Title: Proteome of Bacillus subtilis ΔymcA versus wild type in late exponential phase (rows 1–184 of 369)

Bacillus subtilis 168 lacking ymcA and its wild-type parent were grown in LB at 37 °C and compared in late exponential phase. YmcA, together with YaaT and YlbF, forms the Y-complex that directs the endonuclease RNase Y to specific RNAs; mutants in this complex are known to be defective in processes such as biofilm formation and sporulation.

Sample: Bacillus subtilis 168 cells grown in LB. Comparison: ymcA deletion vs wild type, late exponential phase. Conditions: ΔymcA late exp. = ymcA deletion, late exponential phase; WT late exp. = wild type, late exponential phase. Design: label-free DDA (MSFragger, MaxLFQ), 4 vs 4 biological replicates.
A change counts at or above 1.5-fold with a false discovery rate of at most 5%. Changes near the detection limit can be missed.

Of 1229 proteins compared, 182 were higher and 187 lower in “ΔymcA late exp.” than in “WT late exp.”.

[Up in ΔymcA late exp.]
  cotE Spore coat protein E [7×, 4/4 agree]
  licH Probable 6-phospho-beta-glucosidase [6×, 4/4 agree]
  licB Lichenan-specific phosphotransferase enzyme IIB component [5.7×, 4/4 agree]
  yckB Probable ABC transporter extracellular-binding protein YckB [5.3×, 4/4 agree]
  nrgB Nitrogen regulatory PII-like protein [5.1×, 4/4 agree]
  mecA Adapter protein MecA 1 [4.4×, 4/4 agree]
  spx Global transcriptional regulator Spx [3.9×, 4/4 agree]
  yoeB Uncharacterized protein YoeB [3.6×, 4/4 agree]
  yfmM Uncharacterized ABC transporter ATP-binding protein YfmM [3.5×, 4/4 agree]
  alsT Amino-acid carrier protein AlsT [3.4×, 4/4 agree]
  speB Agmatinase [3×, 4/4 agree]
  yetN Uncharacterized protein YetN [2.9×, 4/4 agree]
  mtlF Mannitol-specific phosphotransferase enzyme IIA component [2.9×, 2/2 agree]
  yutK Uncharacterized transporter YutK [2.9×, 4/4 agree]
  yfkM General stress protein 18 [2.9×, 4/4 agree]
  yxiE Universal stress protein YxiE [2.8×, 4/4 agree]
  ydbJ Uncharacterized ABC transporter ATP-binding protein YdbJ [2.8×, 4/4 agree]
  tig Trigger factor [2.7×, 4/4 agree]
  recJ Single-stranded-DNA-specific exonuclease RecJ [2.7×, 4/4 agree]
  argG Argininosuccinate synthase [2.6×, 4/4 agree]
  yitL Uncharacterized protein YitL [2.6×, 4/4 agree]
  comEB ComE operon protein 2 [2.6×, 4/4 agree]
  speA Arginine decarboxylase [2.6×, 4/4 agree]
  yojF Uncharacterized protein YojF [2.6×, 4/4 agree]
  rex Redox-sensing transcriptional repressor Rex [2.6×, 4/4 agree]
  yukB ESX secretion system protein YukB [2.6×, 2/2 agree]
  mccB Cystathionine gamma-lyase [2.5×, 4/4 agree]
  ytfP Uncharacterized protein YtfP [2.5×, 4/4 agree]
  fadE Probable acyl-CoA dehydrogenase [2.4×, 3/3 agree]
  rpoE DNA-directed RNA polymerase subunit delta [2.4×, 4/4 agree]
  murAA UDP-N-acetylglucosamine 1-carboxyvinyltransferase 1 [2.4×, 4/4 agree]
  speE Polyamine aminopropyltransferase [2.4×, 4/4 agree]
  dnaC Replicative DNA helicase DnaC [2.4×, 4/4 agree]
  fhuD Iron(3+)-hydroxamate-binding protein FhuD [2.4×, 4/4 agree]
  hrcA Heat-inducible transcription repressor HrcA [2.4×, 2/2 agree]
  nfrA1 FMN reductase (NADPH) [2.3×, 4/4 agree]
  katE Catalase-2 [2.3×, 4/4 agree]
  rbsC Ribose import permease protein RbsC [2.3×, 4/4 agree]
  yfmL Probable ATP-dependent RNA helicase YfmL [2.2×, 4/4 agree]
  metK S-adenosylmethionine synthase [2.2×, 4/4 agree]
  tcdA tRNA threonylcarbamoyladenosine dehydratase [2.2×, 4/4 agree]
  yccF Uncharacterized protein YccF [2.2×, 4/4 agree]
  ydiF Putative ATP-binding protein YdiF [2.2×, 4/4 agree]
  yfjO Uncharacterized RNA methyltransferase YfjO [2.2×, 4/4 agree]
  tcyP L-cystine uptake protein TcyP [2.2×, 3/3 agree]
  yqiS Probable phosphate butyryltransferase [2.2×, 4/4 agree]
  mltG Endolytic murein transglycosylase [2.2×, 4/4 agree]
  mnmE tRNA modification GTPase MnmE [2.1×, 4/4 agree]
  ohrB Organic hydroperoxide resistance protein OhrB [2.1×, 4/4 agree]
  yjbC Putative acetyltransferase YjbC [2.1×, 4/4 agree]
  pyrP Uracil permease [2.1×, 4/4 agree]
  bipA Large ribosomal subunit assembly factor BipA [2.1×, 4/4 agree]
  hutU Urocanate hydratase [2.1×, 4/4 agree]
  yqfW Putative nucleotidase YqfW [2.1×, 4/4 agree]
  yflT General stress protein 17M [2.1×, 2/2 agree]
  sufA Uncharacterized protein SufA [2.1×, 2/2 agree]
  yutF 5'-nucleotidase YutF [2.1×, 4/4 agree]
  glvA Maltose-6'-phosphate glucosidase [2.1×, 3/3 agree]
  pdaC Peptidoglycan-N-acetylmuramic acid deacetylase PdaC [2×, 4/4 agree]
  rbsK Ribokinase [2×, 4/4 agree]
  mnmA tRNA-specific 2-thiouridylase MnmA [2×, 4/4 agree]
  yheG Uncharacterized protein YheG [2×, 4/4 agree]
  eno Enolase [2×, 4/4 agree]
  bshB2 Probable N-acetyl-alpha-D-glucosaminyl L-malate deacetylase 2 [2×, 4/4 agree]
  pyrG CTP synthase [2×, 4/4 agree]
  pit Probable low-affinity inorganic phosphate transporter [2×, 4/4 agree]
  ctc General stress protein Ctc [2×, 4/4 agree]
  ydiO Type II methyltransferase M1.BsuMI [2×, 4/4 agree]
  trhO tRNA uridine(34) hydroxylase [2×, 4/4 agree]
  ykpA Uncharacterized ABC transporter ATP-binding protein YkpA [2×, 4/4 agree]
  trhP1 tRNA hydroxylation protein P1 [2×, 4/4 agree]
  ptsG PTS system glucose-specific EIICBA component [2×, 4/4 agree]
  cspD Cold shock protein CspD [2×, 4/4 agree]
  rbsA Ribose import ATP-binding protein RbsA [1.9×, 4/4 agree]
  groES Co-chaperonin GroES [1.9×, 4/4 agree]
  trhP2 tRNA hydroxylation protein P2 [1.9×, 4/4 agree]
  mcsB Protein-arginine kinase [1.9×, 4/4 agree]
  acpA Acyl carrier protein [1.9×, 4/4 agree]
  ypcP 5'-3' exonuclease [1.9×, 4/4 agree]
  maeA NAD-dependent malic enzyme 2 [1.9×, 2/2 agree]
  lytE Probable peptidoglycan endopeptidase LytE [1.9×, 4/4 agree]
  nupG Purine nucleoside transport protein NupG [1.9×, 4/4 agree]
  thiI Probable tRNA sulfurtransferase [1.9×, 4/4 agree]
  dltB Teichoic acid D-alanyltransferase [1.9×, 4/4 agree]
  asnB Asparagine synthetase [glutamine-hydrolyzing] 1 [1.9×, 4/4 agree]

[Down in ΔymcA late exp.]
  mtnK Methylthioribose kinase [12×, 4/4 agree]
  serA D-3-phosphoglycerate dehydrogenase [7.1×, 4/4 agree]
  mtnA Methylthioribose-1-phosphate isomerase [6.5×, 4/4 agree]
  yfhB Uncharacterized isomerase YfhB [5.1×, 2/2 agree]
  spoVG Putative septation protein SpoVG [4.8×, 4/4 agree]
  hpr DNA-binding transcriptional repressor ScoC [4.6×, 2/2 agree]
  dhbC Isochorismate synthase DhbC [4.5×, 4/4 agree]
  icd Isocitrate dehydrogenase [NADP] [4.4×, 4/4 agree]
  yfmT Benzaldehyde dehydrogenase YfmT [4.2×, 4/4 agree]
  serC Phosphoserine aminotransferase [4×, 4/4 agree]
  purT Formate-dependent phosphoribosylglycinamide formyltransferase [4×, 4/4 agree]
  yxkC Uncharacterized protein YxkC [3.8×, 4/4 agree]
  sat Sulfate adenylyltransferase [3.7×, 4/4 agree]
  oppA Oligopeptide-binding protein OppA [3.7×, 4/4 agree]
  thrC Threonine synthase [3.5×, 4/4 agree]
  mdh Malate dehydrogenase [3.4×, 4/4 agree]
  yjcM Uncharacterized protein YjcM [3.4×, 2/2 agree]
  citB Aconitate hydratase A [3.4×, 4/4 agree]
  purH Bifunctional purine biosynthesis protein PurH [3.3×, 4/4 agree]
  sucD Succinate--CoA ligase [ADP-forming] subunit alpha [3.3×, 4/4 agree]
  yokF SPbeta prophage-derived endonuclease YokF [3.3×, 4/4 agree]
  lytB Amidase enhancer [3.3×, 3/3 agree]
  yxjH Uncharacterized protein YxjH [3.2×, 2/2 agree]
  sucC Succinate--CoA ligase [ADP-forming] subunit beta [3.2×, 4/4 agree]
  cheW Chemotaxis protein CheW [3.1×, 3/3 agree]
  lytF Peptidoglycan endopeptidase LytF [3.1×, 4/4 agree]
  flgG Flagellar basal-body rod protein FlgG [3.1×, 4/4 agree]
  mcpB Methyl-accepting chemotaxis protein McpB [3.1×, 3/3 agree]
  hag Flagellin [3.1×, 4/4 agree]
  hom Homoserine dehydrogenase [3.1×, 4/4 agree]
  sigD RNA polymerase sigma-D factor [3×, 2/2 agree]
  lutC Lactate utilization protein C [2.9×, 4/4 agree]
  metQ Methionine-binding lipoprotein MetQ [2.8×, 4/4 agree]
  wprA Cell wall-associated protease [2.7×, 4/4 agree]
  ypbS Uncharacterized protein YpbS [2.7×, 4/4 agree]
  lutA Lactate utilization protein A [2.7×, 4/4 agree]
  ridA 2-iminobutanoate/2-iminopropanoate deaminase [2.7×, 4/4 agree]
  cheV Chemotaxis protein CheV [2.6×, 2/2 agree]
  ndk Nucleoside diphosphate kinase [2.6×, 4/4 agree]
  yhdR Putative aspartate aminotransferase YhdR [2.6×, 4/4 agree]
  cysJ Sulfite reductase [NADPH] flavoprotein alpha-component [2.6×, 2/2 agree]
  rocG Catabolic NAD-specific glutamate dehydrogenase RocG [2.5×, 4/4 agree]
  purM Phosphoribosylformylglycinamidine cyclo-ligase [2.5×, 2/2 agree]
  lutB Lactate utilization protein B [2.4×, 4/4 agree]
  yhaH Uncharacterized membrane protein YhaH [2.4×, 4/4 agree]
  yokE SPbeta prophage-derived uncharacterized protein YokE [2.4×, 2/2 agree]
  rocF Arginase [2.4×, 4/4 agree]
  yutJ NADH dehydrogenase-like protein YutJ [2.4×, 4/4 agree]
  rocD Ornithine aminotransferase [2.3×, 4/4 agree]
  sunI Sublancin immunity protein SunI [2.3×, 4/4 agree]
  folD Bifunctional protein FolD [2.3×, 4/4 agree]
  gamA Glucosamine-6-phosphate deaminase 2 [2.3×, 2/2 agree]
  cheY Chemotaxis protein CheY [2.3×, 4/4 agree]
  cheA Chemotaxis protein CheA [2.2×, 4/4 agree]
  citZ Citrate synthase 2 [2.2×, 4/4 agree]
  ylbP Uncharacterized N-acetyltransferase YlbP [2.2×, 2/2 agree]
  yvdD LOG family protein YvdD [2.2×, 4/4 agree]
  rocA 1-pyrroline-5-carboxylate dehydrogenase [2.2×, 4/4 agree]
  glyA Serine hydroxymethyltransferase [2.2×, 4/4 agree]
  yugG Uncharacterized HTH-type transcriptional regulator YugG [2.2×, 4/4 agree]
  ald Alanine dehydrogenase [2.2×, 4/4 agree]
  odhB Dihydrolipoyllysine-residue succinyltransferase component of 2-oxoglutarate dehydrogenase complex [2.1×, 4/4 agree]
  yjcG Putative phosphoesterase YjcG [2.1×, 4/4 agree]
  feuA Iron-uptake system-binding protein [2.1×, 4/4 agree]
  iolA Malonate-semialdehyde dehydrogenase [2.1×, 4/4 agree]
  sirB Sirohydrochlorin ferrochelatase [2.1×, 2/2 agree]
  purA Adenylosuccinate synthetase [2.1×, 4/4 agree]
  dhbE 2,3-dihydroxybenzoate-AMP ligase [2.1×, 2/2 agree]
  ymfC Uncharacterized HTH-type transcriptional regulator YmfC [2.1×, 2/2 agree]
  cah Cephalosporin-C deacetylase [2.1×, 2/2 agree]
  dat D-alanine aminotransferase [2.1×, 3/3 agree]
  purL Phosphoribosylformylglycinamidine synthase subunit PurL [2.1×, 2/2 agree]
  sigH RNA polymerase sigma-H factor [2.1×, 2/2 agree]
  glcD Glycolate oxidase subunit GlcD [2×, 4/4 agree]
  dhbB Isochorismatase [2×, 2/2 agree]
  ylxF FlaA locus 22.9 kDa protein [2×, 4/4 agree]
  spoVS Stage V sporulation protein S [2×, 4/4 agree]
  ohrA Organic hydroperoxide resistance protein OhrA [2×, 2/2 agree]
  prsA Foldase protein PrsA [2×, 4/4 agree]
  odhA 2-oxoglutarate dehydrogenase E1 component [2×, 4/4 agree]
  hit Protein hit [2×, 4/4 agree]
  rpsU Small ribosomal subunit protein bS21 [2×, 4/4 agree]
  yusV Probable siderophore transport system ATP-binding protein YusV [2×, 4/4 agree]
  besA Ferri-bacillibactin esterase BesA [2×, 2/2 agree]
  ywlG UPF0340 protein YwlG [1.9×, 4/4 agree]

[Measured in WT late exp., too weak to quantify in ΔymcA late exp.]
  bdbA SPbeta prophage-derived disulfide bond formation protein A [4/4 replicates]
  sunT SPbeta prophage-derived sublancin-168-processing and transport ATP-binding protein SunT [4/4 replicates]
  sspJ Small, acid-soluble spore protein J [4/4 replicates]
  ilvC Ketol-acid reductoisomerase (NADP(+)) [4/4 replicates]
  oppD Oligopeptide transport ATP-binding protein OppD [4/4 replicates]
  yhcQ Spore coat protein F-like protein YhcQ [4/4 replicates]
  ymcA Uncharacterized protein YmcA [4/4 replicates]
  yxjG Uncharacterized protein YxjG [4/4 replicates]
  tasA Major biofilm matrix component [4/4 replicates]
  cysC Probable adenylyl-sulfate kinase [4/4 replicates]
  mcpA Methyl-accepting chemotaxis protein McpA [4/4 replicates]
  sspE Small, acid-soluble spore protein gamma-type [4/4 replicates]
  purC Phosphoribosylaminoimidazole-succinocarboxamide synthase [4/4 replicates]
  gerE Spore germination protein GerE [4/4 replicates]

YmcA itself is not detected in the mutant. Flagellar and chemotaxis proteins (flagellin, FlgG, CheW, McpB), TCA cycle enzymes (CitB, Icd, Mdh, SucC, SucD), the methionine salvage enzymes MtnK and MtnA and serine biosynthesis enzymes fall, and the biofilm matrix protein TasA is not detected in the mutant. The regulators Spx and MecA rise.